## ABC-type antigen peptide transporter (haf-9), Caenorhabditis elegans [O44897]

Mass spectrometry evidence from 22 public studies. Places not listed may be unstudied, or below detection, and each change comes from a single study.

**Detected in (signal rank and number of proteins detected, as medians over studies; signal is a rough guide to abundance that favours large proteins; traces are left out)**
  intestine [no. 440 of 2100 (1 study)]
  larva [no. 610 of 3300 (1 study)]
  young adult [no. 860 of 4900 (3 studies, 740 to 1400)]
  whole animal [no. 1000 of 5500 (2 studies, 960 to 1100)]
  L4 larva [no. 610 of 1700 (1 study)]
  whole body [no. 1700 of 5100 (4 studies, 1600 to 1800)]
  dauer larva [no. 1500 of 3100 (1 study)]
  adult worm [no. 1200 of 2100 (1 study)]
  whole organism [no. 1800 of 4500 (5 studies, 1300 to 2700)]

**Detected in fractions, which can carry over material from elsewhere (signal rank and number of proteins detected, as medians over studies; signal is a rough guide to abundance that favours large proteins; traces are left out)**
  whole-animal lysate, insoluble fraction [no. 410 of 2700 (1 study)]
  whole animal, polysomes [no. 550 of 2900 (1 study)]
  whole animal, insoluble fraction [no. 860 of 3900 (1 study)]

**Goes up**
  whole daf-2(e1370) mutant Caenorhabditis elegans larvae; L3 larvae (exiting dauer) vs dauer larvae: 7.4x (n=3)
  polysome fraction of Caenorhabditis elegans; GCN1 mutant vs wild type, young: 1.7x (n=3)

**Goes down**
  whole L1 larvae of Caenorhabditis elegans (wild type N2); UV-B (60 mJ/cm2, 6 h) vs mock treatment: 1.8x (n=5)
  whole L1 larvae of Caenorhabditis elegans lin-52(n771) mutants; UV-B (60 mJ/cm2, 6 h) vs mock treatment: 1.8x (n=5)
  insoluble protein aggregates from Caenorhabditis elegans; day 6 vs day 0, wild type: 2.8x (n=3)
  soluble fraction of lysate from non-synchronized hsp-17 deletion Caenorhabditis elegans heated at 37 °C; added Sip1 vs no added chaperone: 2.6x (n=4)
  insoluble fraction of lysate from non-synchronized hsp-17 deletion Caenorhabditis elegans heated at 37 °C; added Sip1 vs no added chaperone: 1.9x (n=4)
  whole adult C. elegans worms; day 5 vs day 1 of adulthood, wild type: 1.8x (n=4)
  whole adult C. elegans worms; daf-2(e1370) vs wild type, both at day 15 of adulthood: 1.7x (n=4)

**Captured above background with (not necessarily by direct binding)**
  streptavidin pull-downs of biotinylated proteins from whole L4/young adult Caenorhabditis elegans MP3 strain; SUTU-7::TurboID pull-down vs SEC-61.B TurboID control: 2.2x (n=3)
  streptavidin pull-downs of biotinylated proteins from whole L4/young adult Caenorhabditis elegans MP3 strain; SUTU-7::TurboID pull-down in maco-1 mutant vs SEC-61.B TurboID control: 2.8x (n=3)

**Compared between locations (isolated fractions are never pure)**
  Caenorhabditis elegans; gonad vs intestine, single-worm tissue: 92x lower (n=6)
  Caenorhabditis elegans; gonad vs intestine, tissue pooled from five worms: quantified only in intestine, 5 worms (n=4)
  Caenorhabditis elegans; gonad vs intestine: quantified only in intestine (n=3)